Title: Homo sapiens UTP15 – U3 small nucleolar RNA-associated protein 15 homolog [Q8TED0] (entries 1 to 227 of 681)

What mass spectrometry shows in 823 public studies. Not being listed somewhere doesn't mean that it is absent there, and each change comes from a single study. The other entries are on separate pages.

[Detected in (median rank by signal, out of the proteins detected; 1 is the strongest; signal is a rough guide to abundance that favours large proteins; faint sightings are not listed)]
- OV231 cells | no. 460 of 7200 (1 study)
- myotubes | no. 290 of 2500 (1 study)
- D283 Med cells | no. 630 of 9600 (1 study)
- RCC4 cells | no. 550 of 6300 (1 study)
- TIG-3 cells | no. 630 of 6700 (1 study)
- PEO1 cells | no. 670 of 6300 (1 study)
- SK-BR-3 cells | no. 630 of 5600 (1 study)
- Flp-In T-REx 293 cells | no. 800 of 8300 (1 study)
- SNU-C5 cells (Homo sapiens with Escherichia coli) | no. 890 of 9100 (1 study)
- KYSE-270 cells | no. 870 of 8300 (1 study)
- MDA-MB-231-LM2 cells | no. 760 of 5600 (1 study)
- embryonic stem cells | no. 880 of 7100 (6 studies, 790 to 2100)
- osteosarcoma cells | no. 900 of 7100 (1 study)
- SNU-C5 cells | no. 970 of 8000 (1 study)
- giant cell tumor of bone cells | no. 930 of 7000 (1 study)
- SU.86.86 cells | no. 990 of 7900 (1 study)
- 293T cells (Homo sapiens with Severe acute respiratory syndrome coronavirus 2) | no. 990 of 7600 (1 study)
- N/TERT-1 keratinocytes | no. 950 of 6900 (1 study)
- PSN1 cells | no. 1100 of 8900 (1 study)
- HMy2.C1R cells | no. 1000 of 7700 (1 study)
- fibroblasts (Homo sapiens with Human betaherpesvirus 5) | no. 990 of 6900 (1 study)
- NCI-H1568 cells | no. 1000 of 7200 (1 study)
- bone marrow mesenchymal stem cells | no. 1100 of 7100 (1 study)
- 1BR3-hTERT cells | no. 1100 of 7400 (1 study)
- KCNR cells | no. 1200 of 8700 (1 study)
- pancreatic cancer cells | no. 1000 of 6300 (3 studies, 960 to 1600)
- RC-K8 cells | no. 1100 of 7800 (1 study)
- stem cell-derived cerebral organoids | no. 1000 of 5600 (1 study)
- A549 cells (Homo sapiens with Human adenovirus C serotype 5) | no. 1000 of 5600 (1 study)
- OV81.2 cells | no. 1200 of 7200 (1 study)
- SK-N-BE(2) cells (Homo sapiens with Human alphaherpesvirus 3) | no. 1000 of 5600 (1 study)
- Huh7 cells (Homo sapiens with MERS coronavirus) | no. 1200 of 6900 (1 study)
- A431 cells | no. 1300 of 8000 (2 studies, 770 to 1800)
- MAST109 cells | no. 1400 of 8700 (1 study)
- cervical squamous cell carcinoma cells | no. 1200 of 6300 (1 study)
- proximal tubular epithelial cells | no. 1200 of 6400 (1 study)
- OVCAR-3 cells | no. 1400 of 8700 (2 studies, 740 to 2000)
- cultured cancer cells | no. 1300 of 8300 (1 study)
- SF188 cells | no. 780 of 2800 (1 study)
- KM12 cells | no. 1100 of 5500 (2 studies, 950 to 1300)
- T-ALL cells | no. 1000 of 4800 (2 studies, 550 to 1500)
- NALM-6 cells | no. 1300 of 8100 (1 study)
- BT-20 cells | no. 1400 of 8100 (1 study)
- iPSC-derived cardiac cells | no. 1300 of 6800 (1 study)
- trophectoderm-like cells | no. 1400 of 8600 (1 study)
- LS1034 cells | no. 1400 of 7900 (1 study)
- iPSC-derived cardiomyocytes | no. 1300 of 6500 (3 studies, 840 to 2100)
- Mast97 cells | no. 1500 of 8700 (1 study)
- GP2d cells | no. 1200 of 6200 (1 study)
- SUM159PT cells | no. 1200 of 5600 (5 studies, 840 to 1700)
- LS180 cells | no. 1700 of 11000 (1 study)
- U1 cells (Homo sapiens with Human immunodeficiency virus 1) | no. 1300 of 6400 (1 study)
- acute myeloid leukemia cells | no. 1100 of 4300 (1 study)
- HEK293T cells (Homo sapiens with Severe acute respiratory syndrome coronavirus 2) | no. 1200 of 5200 (1 study)
- RKO cells | no. 1200 of 5200 (9 studies, middle half 840 to 1700)
- JeKo-1 cells | no. 1200 of 5500 (1 study)
- 293T cells | no. 1200 of 5400 (2 studies, 980 to 1500)
- VM-Cub-1 cells | no. 820 of 2400 (1 study)
- BLM cells | no. 1500 of 7700 (1 study)
- MEL202 R625G-DEG cells | no. 1500 of 7900 (1 study)
- pluripotent stem cells | no. 1300 of 5600 (1 study)
- induced pluripotent stem cells | no. 1500 of 7300 (17 studies, middle half 1300 to 1800)
- urothelial cells (Homo sapiens with BK polyomavirus) | no. 1500 of 7500 (1 study)
- colon cancer cells | no. 1400 of 6100 (1 study)
- HMC3 cells | no. 1600 of 8100 (2 studies, 1500 to 1600)
- A375R cells | no. 1300 of 5600 (1 study)
- HaCaT cells (Homo sapiens with Human alphaherpesvirus 1) | no. 1300 of 5800 (1 study)
- HFFF2 cells (Homo sapiens with Human betaherpesvirus 5) | no. 1500 of 6800 (1 study)
- urothelial tumoroids | no. 1100 of 3800 (1 study)
- T-REx-293 cells | no. 1500 of 7100 (2 studies)
- cancer cell lines | no. 1500 of 6900 (2 studies, 1000 to 2000)
- urothelial cells | no. 1600 of 7500 (1 study)
- MEG-01 cells | no. 1600 of 7300 (2 studies, 1300 to 1800)
- fibroblasts | no. 1600 of 7300 (3 studies, 1400 to 3100)
- imBMEP-A cells | no. 1100 of 3500 (1 study)
- Flp-In 293 cells | no. 1600 of 7700 (1 study)
- HepAD38 cells | no. 1200 of 4400 (1 study)
- MIA PaCa-2 cells | no. 1300 of 5200 (11 studies, middle half 1100 to 1400)
- gastric cancer cell lines | no. 1600 of 7500 (1 study)
- LPS141 cells | no. 1500 of 6600 (1 study)
- urothelial tumor cells | no. 1200 of 3700 (1 study)
- HEL92.1.7 cells | no. 1400 of 5800 (1 study)
- HEK293 cells | no. 1600 of 6800 (37 studies, middle half 1400 to 2200)
- AMO-1 cells | no. 1200 of 3900 (2 studies, 1100 to 1300)
- K562 cells | no. 1500 of 6200 (19 studies, middle half 1200 to 1700)
- SW1463 cells | no. 1800 of 8600 (1 study)
- VCaP cells | no. 1600 of 7100 (1 study)
- A549 cells (Homo sapiens with Influenza A virus) | no. 1600 of 7100 (4 studies, 1100 to 1900)
- SK-MEL-147 cells | no. 1700 of 8000 (1 study)
- BT-474 cells | no. 1700 of 7700 (2 studies, 1100 to 2400)
- HaCaT cells | no. 1600 of 7100 (4 studies, 1300 to 2200)
- SiHa cells (Homo sapiens with Human papillomavirus type 16) | no. 1200 of 3900 (1 study)
- SW480 and SW620 cells | no. 1200 of 3700 (1 study)
- A375 cells | no. 1500 of 6000 (12 studies, middle half 1300 to 2200)
- CHME3 cells | no. 1200 of 3800 (1 study)
- U-87 MG cells | no. 1700 of 7400 (3 studies, 1400 to 2000)
- tumor pericytes | no. 1500 of 5600 (1 study)
- HT-29 cells | no. 1700 of 7100 (6 studies, 1100 to 2300)
- ovarian clear cell carcinoma cells | no. 1600 of 6100 (1 study)
- Panc 10.05 cells | no. 1500 of 5500 (1 study)
- HCT116 cells | no. 1500 of 5600 (30 studies, middle half 1100 to 1800)
- low-grade serous ovarian cancer cells | no. 1200 of 3400 (1 study)
- MCF10A cells | no. 1700 of 7200 (5 studies, 560 to 2200)
- A2780 cells | no. 1700 of 7300 (3 studies, 1600 to 1800)
- embryoid bodies | no. 1700 of 7200 (1 study)
- SEM cells | no. 1900 of 8100 (1 study)
- WM239A cells | no. 1700 of 7200 (1 study)
- 1411H cells | no. 940 of 2100 (1 study)
- OCI-Ly1 cells | no. 1800 of 7900 (1 study)
- 1321N1 cells | no. 2100 of 11000 (1 study)
- MRC-5 cells | no. 1200 of 3500 (1 study)
- MelJuSo cells | no. 1500 of 5000 (2 studies)
- T24 cells | no. 1800 of 7700 (2 studies, 830 to 2800)
- SK-MEL-28 cells | no. 1700 of 7000 (2 studies, 1300 to 2200)
- MM.1S cells | no. 1700 of 6400 (6 studies, 1600 to 3400)
- HAP1 cells | no. 1800 of 7000 (12 studies, middle half 1500 to 2000)
- UM-UC-3 cells | no. 1400 of 4100 (2 studies, 1100 to 1600)
- SeAx cells | no. 1200 of 3500 (1 study)
- SIG-M5 cells | no. 1600 of 5800 (1 study)
- HT-1080 cells | no. 1500 of 5000 (5 studies, 830 to 2300)
- SD-1 cells | no. 1600 of 5700 (1 study)
- renal proximal tubular epithelial cells (Homo sapiens with BK polyomavirus) | no. 1800 of 7500 (1 study)
- HCCLM3 cells | no. 1600 of 5800 (1 study)
- PLB-985 cells | no. 1600 of 5900 (1 study)
- glioma stem cells | no. 1800 of 7000 (3 studies, 1400 to 2800)
- A549 cells (Homo sapiens with Simian adenovirus Y25 with Severe acute respiratory syndrome coronavirus 2) | no. 1700 of 6400 (1 study)
- H460 cells | no. 1500 of 4800 (2 studies, 1400 to 1600)
- SK-MEL-239 cells | no. 1500 of 4700 (1 study)
- BE(2)-C cells | no. 1600 of 5400 (2 studies, 1400 to 1800)
- SW620 cells | no. 1700 of 6500 (5 studies, 1100 to 4000)
- osteoblasts | no. 1800 of 7100 (1 study)
- colorectal cancer organoids | no. 1700 of 6200 (3 studies, 1300 to 1700)
- iPSC-derived cardioids | no. 1500 of 4600 (1 study)
- OMM2.3 cells | no. 1300 of 3300 (1 study)
- U251 cells | no. 1800 of 6600 (2 studies, 1100 to 2500)
- renal proximal tubular epithelial cells | no. 1900 of 7500 (1 study)
- Huh7 cells (Homo sapiens with SARS coronavirus) | no. 1800 of 6500 (1 study)
- SH-SY5Y cells | no. 1900 of 7500 (12 studies, middle half 1500 to 2500)
- ES-2 cells | no. 1500 of 4800 (1 study)
- ME-1 cells | no. 1700 of 5800 (1 study)
- RH36 cells | no. 1400 of 4300 (1 study)
- neuroblastoma cells | no. 1200 of 2700 (2 studies, 910 to 1400)
- SW480 cells | no. 1900 of 7400 (6 studies, 1300 to 4600)
- Ramos cells | no. 1500 of 4300 (4 studies, 1000 to 2800)
- prostate cancer cells | no. 2000 of 8400 (2 studies, 1500 to 2600)
- kidney tubular epithelial cells | no. 2200 of 9200 (1 study)
- NCI-H929 cells | no. 2100 of 8500 (1 study)
- LM2 cells | no. 1900 of 7400 (1 study)
- iPS cells | no. 1400 of 3800 (4 studies, 1100 to 2800)
- LNCaP cells | no. 1800 of 6100 (6 studies, 1100 to 4500)
- CD4+ T cells | no. 2000 of 7700 (2 studies, 850 to 3100)
- NCI-H1975 cells | no. 2000 of 7900 (1 study)
- U2OS cells | no. 1600 of 4700 (18 studies, middle half 1400 to 2000)
- hTERT RPE-1 cells | no. 2000 of 7800 (2 studies, 1200 to 2900)
- OE33 cells | no. 1600 of 4600 (2 studies, 1300 to 1800)
- HEK293T cells | no. 1700 of 5600 (35 studies, middle half 1400 to 2200)
- MDA-MB-468 cells | no. 1800 of 6200 (4 studies, 700 to 2200)
- H1299 cells | no. 2000 of 7300 (3 studies, 1500 to 2700)
- NB1 cells | no. 2100 of 8300 (2 studies, 1600 to 2600)
- ERα-CALUX cells | no. 1600 of 4700 (1 study)
- HepG2 cells | no. 1900 of 6400 (18 studies, middle half 1500 to 2400)
- A431/CCKBR cells | no. 1400 of 3500 (1 study)
- THP-1 cells (Homo sapiens with Semliki Forest virus) | no. 1600 of 4900 (1 study)
- TT cells | no. 2100 of 8100 (1 study)
- KG-1 cells | no. 1800 of 6000 (1 study)
- breast cell lines | no. 1100 of 2300 (1 study)
- SKOV3-IP1 cells | no. 1900 of 6300 (1 study)
- THP-1 macrophages (Homo sapiens with Vaccinia virus) | no. 2000 of 7200 (1 study)
- LNCaP AI cells | no. 2000 of 6700 (1 study)
- U937 cells | no. 1800 of 5400 (6 studies, 1200 to 2100)
- naive pluripotent stem cells | no. 1600 of 4300 (1 study)
- Huh7 cells | no. 2100 of 7400 (9 studies, middle half 1400 to 2500)
- SKM-1 cells | no. 1900 of 6000 (1 study)
- Merkel cell carcinoma xenograft tumor (Homo sapiens with Mus musculus) | no. 2500 of 11000 (1 study)
- Kasumi-1 cells | no. 1800 of 5200 (2 studies, 1700 to 1900)
- KG-1a cells | no. 1900 of 6000 (1 study)
- RD cells | no. 2200 of 7700 (2 studies, 1800 to 2500)
- SK-MEL-2 cells | no. 2000 of 6600 (1 study)
- hepatic stellate cells | no. 2000 of 6400 (1 study)
- QBI-293 cells | no. 2100 of 7000 (1 study)
- Jurkat cells | no. 2000 of 6500 (13 studies, middle half 1700 to 2300)
- MO3.13 cells | no. 1200 of 2400 (2 studies, 700 to 1700)
- SK-N-BE(2)-C cells | no. 1700 of 4700 (1 study)
- dermal microvascular endothelial cells | no. 2000 of 6700 (2 studies, 1500 to 2500)
- HEK293 Flp-In cells | no. 2300 of 8400 (1 study)
- SW1710 cells | no. 1300 of 2500 (1 study)
- NCI-H660 cells | no. 2400 of 9500 (1 study)
- GAMG cells | no. 2100 of 7000 (2 studies, 2000 to 2200)
- RS4;11 cells | no. 1900 of 5800 (1 study)
- CuFi-5 cells | no. 1500 of 3700 (1 study)
- brain endothelial cells | no. 2300 of 8500 (1 study)
- cultured breast cell line | no. 2100 of 6900 (1 study)
- hESC-derived organoids | no. 2200 of 7200 (1 study)
- A549-ACE2 cells (Homo sapiens with Severe acute respiratory syndrome coronavirus 2) | no. 1900 of 5700 (3 studies, 1600 to 2500)
- HL-60 cells | no. 1900 of 5500 (4 studies, 1600 to 2100)
- Caco-2 cells | no. 2100 of 6800 (3 studies, 1800 to 3300)
- A549 cells | no. 2100 of 6400 (25 studies, middle half 1400 to 2400)
- prostate tumor orthograft (Homo sapiens with Mus musculus) | no. 1400 of 3000 (1 study)
- HFFF2 cells | no. 2100 of 6700 (1 study)
- HSC-6 cells | no. 1500 of 3200 (1 study)
- Huh7 cells (Homo sapiens with Severe acute respiratory syndrome coronavirus 2) | no. 2000 of 5900 (2 studies, 1200 to 2800)
- HD-MB03 cells | no. 1700 of 4300 (2 studies, 1600 to 1800)
- LS174T cells | no. 1800 of 4700 (2 studies, 1600 to 1900)
- DLD-1 cells | no. 1700 of 4200 (8 studies, middle half 1500 to 2000)
- RMG-1 cells | no. 1300 of 2500 (1 study)
- A-498 cells | no. 1900 of 5300 (2 studies, 1900 to 2000)
- mobilized peripheral blood CD34+ cells | no. 2400 of 8300 (1 study)
- HPNE cells | no. 1800 of 4900 (1 study)
- T2 cells | no. 1800 of 4700 (1 study)
- MDA-MB-231 cells | no. 1900 of 5100 (25 studies, middle half 1500 to 2400)
- OKF6/TERT1 cells | no. 1700 of 4100 (1 study)
- HPAC cells | no. 2100 of 6100 (1 study)
- Calu-3 cells (Homo sapiens with Severe acute respiratory syndrome coronavirus 2) | no. 2300 of 7400 (4 studies, 1200 to 3400)
- SNU-423 cells | no. 2200 of 6600 (1 study)
- EOL-1 cells | no. 2000 of 5900 (1 study)
- MCF7-TR cells | no. 1500 of 3100 (1 study)
- 2102Ep cells | no. 1500 of 3200 (1 study)
- THP-1 cells | no. 2000 of 5500 (14 studies, middle half 1600 to 2400)
- EA.hy926 cells | no. 2400 of 7900 (2 studies, 1800 to 2900)
- A549-ACE2 cells | no. 2000 of 5700 (3 studies, 1600 to 2500)
- C1R cells | no. 1300 of 2200 (1 study)
- RPMI-8226 cells | no. 2100 of 6200 (2 studies)
- Expi293F cells | no. 1600 of 3400 (1 study)
- iPSC-derived neurons | no. 2300 of 7500 (4 studies, 1300 to 4200)
- SK-HEP-1 cells | no. 1600 of 3600 (1 study)
- OCI cells | no. 1400 of 2900 (1 study)
- HPAF-II cells | no. 1900 of 4900 (1 study)